== Equus caballus ribosomal protein S4 (RPS4), mRNA. (RPS4X), Equus caballus [F7DFM3] ==

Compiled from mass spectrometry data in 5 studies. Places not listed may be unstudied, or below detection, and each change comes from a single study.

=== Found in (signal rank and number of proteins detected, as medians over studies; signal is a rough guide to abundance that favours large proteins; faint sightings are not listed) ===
- yolk sac fluid [no. 210 of 660 (1 study)]
- right ventricle [no. 560 of 4600 (1 study)]
- dental pulp [no. 260 of 880 (1 study)]
- myofibroblasts [no. 490 of 3200 (1 study)]
- left ventricle [no. 1100 of 3600 (2 studies, 460 to 1800)]
- left atrium [no. 1300 of 3800 (2 studies, 740 to 1800)]
- right atrium [no. 1300 of 3900 (2 studies, 650 to 2000)]